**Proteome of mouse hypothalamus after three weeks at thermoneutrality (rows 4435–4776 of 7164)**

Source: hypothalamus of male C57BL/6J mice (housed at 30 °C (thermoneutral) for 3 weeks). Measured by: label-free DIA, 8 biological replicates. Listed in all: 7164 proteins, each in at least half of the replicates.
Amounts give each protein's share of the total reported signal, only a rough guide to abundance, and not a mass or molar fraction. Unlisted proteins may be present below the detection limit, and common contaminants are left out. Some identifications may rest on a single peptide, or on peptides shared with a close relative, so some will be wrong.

rank,gene,name,amount (ppm)
4435,Kcnip3,Calsenilin,11
4436,D8Ertd738e,Leydig cell tumor 10 kDa protein homolog,11
4437,Ccdc25,Coiled-coil domain-containing protein 25,11
4438,Fads6,Fatty acid desaturase 6,11
4439,Myl1/Myl3,"Myosin light chain 1/3, skeletal muscle isoform",11
4440,Dkc1,H/ACA ribonucleoprotein complex subunit DKC1,11
4441,Irf2bpl,Probable E3 ubiquitin-protein ligase IRF2BPL,11
4442,Kif16b,Kinesin-like protein KIF16B,11
4443,Prmt7,Protein arginine N-methyltransferase 7,11
4444,Fen1,Flap endonuclease 1,11
4445,Ptpn1,Tyrosine-protein phosphatase non-receptor type 1,11
4446,Pdlim4,PDZ and LIM domain protein 4,11
4447,Cpq,Carboxypeptidase Q,11
4448,Sema4f,Semaphorin-4F,11
4449,Dguok,"Deoxyguanosine kinase, mitochondrial",11
4450,Tsc1,Hamartin,11
4451,Mipep,Mitochondrial intermediate peptidase,11
4452,Mrps30,Large ribosomal subunit protein mL65,11
4453,Efnb2,Ephrin-B2,11
4454,Vkorc1l1,Vitamin K epoxide reductase complex subunit 1-like protein 1,11
4455,Tatdn1,Deoxyribonuclease TATDN1,11
4456,Arhgef17,Rho guanine nucleotide exchange factor 17,11
4457,Sfr1,Swi5-dependent recombination DNA repair protein 1 homolog,11
4458,Ubxn7,UBX domain-containing protein 7,11
4459,Kank2,KN motif and ankyrin repeat domain-containing protein 2,11
4460,St3gal2,"CMP-N-acetylneuraminate-beta-galactosamide-alpha-2,3-sialyltransferase 2",11
4461,Ubxn4,UBX domain-containing protein 4,11
4462,Pkig,cAMP-dependent protein kinase inhibitor gamma,11
4463,Rbm24,RNA-binding protein 24,11
4464,Serpini1,Neuroserpin,11
4465,Trappc14,Trafficking protein particle complex subunit 14,11
4466,Smpd2,Sphingomyelin phosphodiesterase 2,11
4467,Snrk,SNF-related serine/threonine-protein kinase,11
4468,Nsg2,Neuronal vesicle trafficking-associated protein 2,11
4469,Nme7,Nucleoside diphosphate kinase homolog 7,11
4470,Ctsz,Cathepsin Z,11
4471,Shc3,SHC-transforming protein 3,11
4472,Atp1a4,Sodium/potassium-transporting ATPase subunit alpha-4,11
4473,Igkc,Immunoglobulin kappa constant,11
4474,Pja1,E3 ubiquitin-protein ligase Praja-1,11
4475,Mtmr6,"Phosphatidylinositol-3,5-bisphosphate 3-phosphatase MTMR6",11
4476,Ciao2a,Cytosolic iron-sulfur assembly component 2A,11
4477,Mid1ip1,Mid1-interacting protein 1,11
4478,Dars2,"Aspartate--tRNA ligase, mitochondrial",11
4479,Bod1,Biorientation of chromosomes in cell division protein 1,11
4480,Msmo1,Methylsterol monooxygenase 1,11
4481,Znf706,Zinc finger protein 706,11
4482,Cyth2,Cytohesin-2,11
4483,Ccm2,Cerebral cavernous malformations protein 2 homolog,11
4484,Slc25a13,"Electrogenic aspartate/glutamate antiporter SLC25A13, mitochondrial",11
4485,Spin1,Spindlin-1,11
4486,Ttc19,"Tetratricopeptide repeat protein 19, mitochondrial",11
4487,Lrp11,Low-density lipoprotein receptor-related protein 11,11
4488,Bsdc1,BSD domain-containing protein 1,11
4489,Coq5,"2-methoxy-6-polyprenyl-1,4-benzoquinol methylase, mitochondrial",11
4490,Mrps25,Small ribosomal subunit protein mS25,11
4491,Degs1,Sphingolipid delta(4)-desaturase DES1,11
4492,Naa30,N-alpha-acetyltransferase 30,11
4493,Tbc1d10a,TBC1 domain family member 10A,11
4494,Enpp4,Bis(5'-adenosyl)-triphosphatase enpp4,11
4495,Nrbp1,Nuclear receptor-binding protein,11
4496,Ptprj,Receptor-type tyrosine-protein phosphatase eta,11
4497,Iba57,"Iron-sulfur cluster assembly factor IBA57, mitochondrial",11
4498,Il6st,Interleukin-6 receptor subunit beta,11
4499,Sdc2,Syndecan-2,11
4500,Ptpdc1,Protein tyrosine phosphatase domain-containing protein 1,11
4501,Gba1,Lysosomal acid glucosylceramidase,11
4502,Qtrt1,Queuine tRNA-ribosyltransferase catalytic subunit 1,11
4503,Robo1,Roundabout homolog 1,11
4504,Rab34,Ras-related protein Rab-34,11
4505,Npl,N-acetylneuraminate lyase,11
4506,Fez1,Fasciculation and elongation protein zeta-1,11
4507,Trim46,Tripartite motif-containing protein 46,11
4508,Zzef1,Zinc finger ZZ-type and EF-hand domain-containing protein 1,11
4509,Gm2a,Ganglioside GM2 activator,11
4510,Adnp,Activity-dependent neuroprotector homeobox protein,11
4511,Smad1,Mothers against decapentaplegic homolog 1,11
4512,Dnal4,Dynein axonemal light chain 4,11
4513,Dhx57/Dhx36,Putative ATP-dependent RNA helicase DHX57,11
4514,Fcsk,L-fucose kinase,11
4515,Rab3ip,Rab-3A-interacting protein,11
4516,Glrb,Glycine receptor subunit beta,11
4517,Snx9,Sorting nexin-9,11
4518,Igsf11,Immunoglobulin superfamily member 11,11
4519,Q8BP99,UPF0500 protein C1orf216 homolog,11
4520,Ostf1,Osteoclast-stimulating factor 1,11
4521,Prex1,"Phosphatidylinositol 3,4,5-trisphosphate-dependent Rac exchanger 1 protein",11
4522,Rras2,Ras-related protein R-Ras2,11
4523,Grb10,Growth factor receptor-bound protein 10,11
4524,Jakmip1,Janus kinase and microtubule-interacting protein 1,11
4525,Irf3,Interferon regulatory factor 3,11
4526,Ilvbl,2-hydroxyacyl-CoA lyase 2,11
4527,Becn1,Beclin-1,11
4528,Kcnc4,Voltage-gated potassium channel KCNC4,11
4529,Zmiz2,Zinc finger MIZ domain-containing protein 2,11
4530,Aup1,Lipid droplet-regulating VLDL assembly factor AUP1,11
4531,Ubr2,E3 ubiquitin-protein ligase UBR2,11
4532,Fuom,Fucose mutarotase,11
4533,Coq8a,"Atypical kinase COQ8A, mitochondrial",11
4534,Trip4,Activating signal cointegrator 1,11
4535,Ripor1,Rho family-interacting cell polarization regulator 1,11
4536,Sntb1,Beta-1-syntrophin,11
4537,Gstm4,Glutathione S-transferase Mu 4,11
4538,Tfcp2,Alpha-globin transcription factor CP2,11
4539,Cdkl5,Cyclin-dependent kinase-like 5,11
4540,Dock5,Dedicator of cytokinesis protein 5,11
4541,Rbm10,RNA-binding protein 10,11
4542,Rasgrp2,RAS guanyl-releasing protein 2,11
4543,Sirt3,NAD-dependent protein deacetylase sirtuin-3,11
4544,Fbxo21,F-box only protein 21,11
4545,Pqbp1,Polyglutamine-binding protein 1,11
4546,Mrpl16,Large ribosomal subunit protein uL16m,11
4547,Fam3c,Protein FAM3C,11
4548,Cnpy4,Protein canopy homolog 4,11
4549,Rusf1,RUS family member 1,11
4550,Cast,Calpastatin,11
4551,Cstf1,Cleavage stimulation factor subunit 1,11
4552,Matk,Megakaryocyte-associated tyrosine-protein kinase,11
4553,Lrch1,Leucine-rich repeat and calponin homology domain-containing protein 1,11
4554,Snf8,Vacuolar-sorting protein SNF8,11
4555,Cacng4,Voltage-dependent calcium channel gamma-4 subunit,11
4556,Os9,Protein OS-9,11
4557,Ca11,Carbonic anhydrase-related protein 11,11
4558,Arhgap25,Rho GTPase-activating protein 25,11
4559,Npc1,NPC intracellular cholesterol transporter 1,11
4560,Pmvk,Phosphomevalonate kinase,11
4561,Nup214,Nuclear pore complex protein Nup214,11
4562,Atg12,Ubiquitin-like protein ATG12,11
4563,Numa1,Nuclear mitotic apparatus protein 1,11
4564,Mmgt1,ER membrane protein complex subunit 5,11
4565,Cth,Cystathionine gamma-lyase,11
4566,Tspan13,Tetraspanin-13,11
4567,Exoc6,Exocyst complex component 6,11
4568,Nup155,Nuclear pore complex protein Nup155,11
4569,Capn7,Calpain-7,11
4570,Gab1,GRB2-associated-binding protein 1,11
4571,Rrp1,Ribosomal RNA processing protein 1 homolog A,11
4572,Chst1,Carbohydrate sulfotransferase 1,11
4573,Dpp8,Dipeptidyl peptidase 8,11
4574,Q9CWU4,UPF0690 protein C1orf52 homolog,11
4575,Smarca5,SWI/SNF-related matrix-associated actin-dependent regulator of chromatin subfamily A member 5,11
4576,Ntng1,Netrin-G1,11
4577,Ferry3,FERRY endosomal RAB5 effector complex subunit 3,11
4578,Gne,Bifunctional UDP-N-acetylglucosamine 2-epimerase/N-acetylmannosamine kinase,11
4579,Ccnl1,Cyclin-L1,11
4580,Fip1l1,Pre-mRNA 3'-end-processing factor FIP1,11
4581,Sntb2,Beta-2-syntrophin,11
4582,Map3k4,Mitogen-activated protein kinase kinase kinase 4,11
4583,Dpm3,Dolichol-phosphate mannosyltransferase subunit 3,11
4584,Chmp2b,Charged multivesicular body protein 2b,11
4585,Rabac1,Prenylated Rab acceptor protein 1,11
4586,Amigo1,Amphoterin-induced protein 1,11
4587,Shisa6,Protein shisa-6,11
4588,Grn,Progranulin,11
4589,Adck1,AarF domain-containing protein kinase 1,11
4590,Usp39,Ubiquitin carboxyl-terminal hydrolase 39,11
4591,Q9CRC3,UPF0235 protein C15orf40 homolog,11
4592,Lrfn3,Leucine-rich repeat and fibronectin type-III domain-containing protein 3,11
4593,Cnih4,Protein cornichon homolog 4,11
4594,Bnip1,Vesicle transport protein SEC20,11
4595,Bmpr2,Bone morphogenetic protein receptor type-2,11
4596,Cntn6,Contactin-6,11
4597,Golga5,Golgin subfamily A member 5,11
4598,Map4k4/Mink1,Mitogen-activated protein kinase kinase kinase kinase 4,10
4599,Gba2,Non-lysosomal glucosylceramidase,10
4600,Prkci,Protein kinase C iota type,10
4601,Nek7,Serine/threonine-protein kinase Nek7,10
4602,Prpf40a,Pre-mRNA-processing factor 40 homolog A,10
4603,Polr2b,DNA-directed RNA polymerase II subunit RPB2,10
4604,Psen1,Presenilin-1,10
4605,Enpp2,Autotaxin,10
4606,Thnsl2,Threonine synthase-like 2,10
4607,Mycbp,c-Myc-binding protein,10
4608,Plat,Tissue-type plasminogen activator,10
4609,Gtf3c4,General transcription factor 3C polypeptide 4,10
4610,Bcat2,"Branched-chain-amino-acid aminotransferase, mitochondrial",10
4611,Kiaa1671,Uncharacterized protein KIAA1671,10
4612,B3glct,"Beta-1,3-glucosyltransferase",10
4613,Mfge8,Lactadherin,10
4614,Polr2e,"DNA-directed RNA polymerases I, II, and III subunit RPABC1",10
4615,Mief1,Mitochondrial dynamics protein MID51,10
4616,Pcdh19,Protocadherin-19,10
4617,Atg14,Beclin 1-associated autophagy-related key regulator,10
4618,Itpka,Inositol-trisphosphate 3-kinase A,10
4619,Sema4d,Semaphorin-4D,10
4620,Stn1,CST complex subunit STN1,10
4621,Akt1s1,Proline-rich AKT1 substrate 1,10
4622,Ptprt,Receptor-type tyrosine-protein phosphatase T,10
4623,Chtop,Chromatin target of PRMT1 protein,10
4624,Limk1,LIM domain kinase 1,10
4625,Nubpl,Iron-sulfur cluster transfer protein NUBPL,10
4626,Dennd10,DENN domain-containing protein 10,10
4627,Wbp11,WW domain-binding protein 11,10
4628,Odr4,Protein odr-4 homolog,10
4629,Zbtb8os,Protein archease,10
4630,Clpx,"ATP-dependent clpX-like chaperone, mitochondrial",10
4631,Tmcc3,Transmembrane and coiled-coil domain protein 3,10
4632,Igsf9b,Protein turtle homolog B,10
4633,Itih2,Inter-alpha-trypsin inhibitor heavy chain H2,10
4634,Pdlim7,PDZ and LIM domain protein 7,10
4635,Cnih2,Protein cornichon homolog 2,10
4636,Gtf2f1,General transcription factor IIF subunit 1,10
4637,Pigk,GPI-anchor transamidase,10
4638,Lrfn4,Leucine-rich repeat and fibronectin type-III domain-containing protein 4,10
4639,Phka1,"Phosphorylase b kinase regulatory subunit alpha, skeletal muscle isoform",10
4640,Agps,"Alkyldihydroxyacetonephosphate synthase, peroxisomal",10
4641,Fkbp15,FK506-binding protein 15,10
4642,Rps6kb1,Ribosomal protein S6 kinase beta-1,10
4643,Abca5,Cholesterol transporter ABCA5,10
4644,Skic2,Superkiller complex protein 2,10
4645,Insr,Insulin receptor,10
4646,Dnajc10,DnaJ homolog subfamily C member 10,10
4647,Ggact,Gamma-glutamylaminecyclotransferase,10
4648,Smcr8,Guanine nucleotide exchange protein SMCR8,10
4649,Stx17,Syntaxin-17,10
4650,Mon1a,Vacuolar fusion protein MON1 homolog A,10
4651,Dlk1,Protein delta homolog 1,10
4652,Dnajc30,"DnaJ homolog subfamily C member 30, mitochondrial",10
4653,Synm,Synemin,10
4654,Q8VE95,UPF0598 protein C8orf82 homolog,10
4655,Nek9,Serine/threonine-protein kinase Nek9,10
4656,Cavin2,Caveolae-associated protein 2,10
4657,Vasp,Vasodilator-stimulated phosphoprotein,10
4658,Ddx46,Probable ATP-dependent RNA helicase DDX46,10
4659,Tfip11,Tuftelin-interacting protein 11,10
4660,Dapk3,Death-associated protein kinase 3,10
4661,Mul1,Mitochondrial ubiquitin ligase activator of NFKB 1,10
4662,Alg5,Dolichyl-phosphate beta-glucosyltransferase,10
4663,Ttpal,Alpha-tocopherol transfer protein-like,10
4664,Nsg1,Neuronal vesicle trafficking-associated protein 1,10
4665,Adcy3,Adenylate cyclase type 3,10
4666,Ctbs,Di-N-acetylchitobiase,10
4667,Nipa1,Magnesium transporter NIPA1,10
4668,Pcdhga4,Protocadherin gamma-A4,10
4669,Arid1a,AT-rich interactive domain-containing protein 1A,10
4670,Polr2d,DNA-directed RNA polymerase II subunit RPB4,10
4671,Nars2,Asparaginyl-tRNA synthetase,10
4672,Alg1,Chitobiosyldiphosphodolichol beta-mannosyltransferase,10
4673,Josd2,Josephin-2,10
4674,Bltp3b,Bridge-like lipid transfer protein family member 3B,10
4675,Lbr,Delta(14)-sterol reductase LBR,10
4676,Rnf34,E3 ubiquitin-protein ligase RNF34,10
4677,Bgn,Biglycan,10
4678,Prmt2,Protein arginine N-methyltransferase 2,10
4679,Vps28,Vacuolar protein sorting-associated protein 28 homolog,10
4680,Cd2ap,CD2-associated protein,10
4681,Commd1,COMM domain-containing protein 1,10
4682,Yif1b,Protein YIF1B,10
4683,Slc25a24,Mitochondrial adenyl nucleotide antiporter SLC25A24,10
4684,Mrs2,"Magnesium transporter MRS2 homolog, mitochondrial",10
4685,Nup210,Nuclear pore membrane glycoprotein 210,10
4686,Tars2,"Threonine--tRNA ligase, mitochondrial",10
4687,Cers1,Ceramide synthase 1,10
4688,Gosr2,Golgi SNAP receptor complex member 2,10
4689,Pcmtd1,Protein-L-isoaspartate O-methyltransferase domain-containing protein 1,10
4690,Ikbkb,Inhibitor of nuclear factor kappa-B kinase subunit beta,10
4691,Cdh10,Cadherin-10,10
4692,Ogfod1,Prolyl 3-hydroxylase OGFOD1,10
4693,Klhl9/Klhl13,Kelch-like protein 9,9.9
4694,Rell2,RELT-like protein 2,9.9
4695,Zfpl1,Zinc finger protein-like 1,9.9
4696,Spryd4,SPRY domain-containing protein 4,9.9
4697,Ryr1/Ryr2,Ryanodine receptor 1,9.9
4698,Antkmt,Adenine nucleotide translocase lysine N-methyltransferase,9.9
4699,Shisa7,Protein shisa-7,9.9
4700,Sphk2,Sphingosine kinase 2,9.9
4701,Tenm2,Teneurin-2,9.9
4702,Mrpl50,Large ribosomal subunit protein mL50,9.9
4703,Npepl1,Probable aminopeptidase NPEPL1,9.9
4704,Pisd,"Phosphatidylserine decarboxylase proenzyme, mitochondrial",9.9
4705,Creg2,Protein CREG2,9.9
4706,Ciao1,Probable cytosolic iron-sulfur protein assembly protein CIAO1,9.9
4707,Scn8a,Sodium channel protein type 8 subunit alpha,9.9
4708,Dhrs13,Dehydrogenase/reductase SDR family member 13,9.8
4709,Slc13a5,Na(+)/citrate cotransporter,9.8
4710,Nav1,Neuron navigator 1,9.8
4711,Wdr12,Ribosome biogenesis protein WDR12,9.8
4712,Niban2,Protein Niban 2,9.8
4713,Slc39a7,Zinc transporter SLC39A7,9.8
4714,Tmem69,Transmembrane protein 69,9.8
4715,Tmem41b,Transmembrane protein 41B,9.8
4716,Man1a2,"Mannosyl-oligosaccharide 1,2-alpha-mannosidase IB",9.8
4717,Rnf31,E3 ubiquitin-protein ligase RNF31,9.8
4718,Pir,Pirin,9.8
4719,Col18a1,Collagen alpha-1(XVIII) chain,9.8
4720,Borcs7,BLOC-1-related complex subunit 7,9.8
4721,Ldah,Lipid droplet-associated hydrolase,9.8
4722,Kcmf1,E3 ubiquitin-protein ligase KCMF1,9.7
4723,Panx2,Pannexin-2,9.7
4724,Trir,Telomerase RNA component interacting RNase,9.7
4725,Dennd4b,DENN domain-containing protein 4B,9.7
4726,Slc39a11,Zinc transporter ZIP11,9.7
4727,Tmeff1,Tomoregulin-1,9.7
4728,Borcs8,BLOC-1-related complex subunit 8,9.7
4729,Fgfr1/Fgfr3,Fibroblast growth factor receptor 1,9.7
4730,Sema7a,Semaphorin-7A,9.7
4731,Bdh2,Dehydrogenase/reductase SDR family member 6,9.7
4732,Dhps,Deoxyhypusine synthase,9.7
4733,Vma22,Vacuolar ATPase assembly protein VMA22,9.7
4734,Ncbp2,Nuclear cap-binding protein subunit 2,9.7
4735,C2cd5,C2 domain-containing protein 5,9.7
4736,Sdf4,45 kDa calcium-binding protein,9.7
4737,Mrps15,Small ribosomal subunit protein uS15m,9.7
4738,Eef1akmt1,EEF1A lysine methyltransferase 1,9.7
4739,Zdhhc17,Palmitoyltransferase ZDHHC17,9.7
4740,Bicd1/Bicd2,Protein bicaudal D homolog 1,9.7
4741,Prom1,Prominin-1,9.7
4742,Icmt,Protein-S-isoprenylcysteine O-methyltransferase,9.7
4743,Wdr20,WD repeat-containing protein 20,9.7
4744,Prr7,Proline-rich protein 7,9.7
4745,Pbxip1,Pre-B-cell leukemia transcription factor-interacting protein 1,9.7
4746,Q8R092,Protein C1orf43 homolog,9.7
4747,Gid8,Glucose-induced degradation protein 8 homolog,9.7
4748,Rpa3,Replication protein A 14 kDa subunit,9.6
4749,Fam91a1,Protein FAM91A1,9.6
4750,Maea,E3 ubiquitin-protein transferase MAEA,9.6
4751,Rgs14,Regulator of G-protein signaling 14,9.6
4752,Magee1,Melanoma-associated antigen E1,9.6
4753,Gigyf2,GRB10-interacting GYF protein 2,9.6
4754,Egfr,Epidermal growth factor receptor,9.6
4755,Pih1d1,PIH1 domain-containing protein 1,9.6
4756,Sorcs3,VPS10 domain-containing receptor SorCS3,9.6
4757,Tmem205,Transmembrane protein 205,9.6
4758,Tmem186,Transmembrane protein 186,9.6
4759,Mia3,Transport and Golgi organization protein 1 homolog,9.6
4760,Ppil3,Peptidyl-prolyl cis-trans isomerase-like 3,9.5
4761,Pggt1b,Geranylgeranyl transferase type-1 subunit beta,9.5
4762,Gnal,Guanine nucleotide-binding protein G(olf) subunit alpha,9.5
4763,Bag4,BAG family molecular chaperone regulator 4,9.5
4764,Lrrfip2,Leucine-rich repeat flightless-interacting protein 2,9.5
4765,Itch/Nedd4l,E3 ubiquitin-protein ligase Itchy,9.5
4766,Cdc37l1,Hsp90 co-chaperone Cdc37-like 1,9.5
4767,Htatip2,Protein HTATIP2,9.5
4768,Sdhaf2,"Succinate dehydrogenase assembly factor 2, mitochondrial",9.5
4769,Mrps5,Small ribosomal subunit protein uS5m,9.5
4770,Aldh1a2,Retinal dehydrogenase 2,9.5
4771,Ift56,Intraflagellar transport protein 56,9.5
4772,Gosr1,Golgi SNAP receptor complex member 1,9.5
4773,Mrps10,Small ribosomal subunit protein uS10m,9.5
4774,Rnf40,E3 ubiquitin-protein ligase BRE1B,9.5
4775,Frk,Tyrosine-protein kinase FRK,9.5
4776,Grid1,"Glutamate receptor ionotropic, delta-1",9.5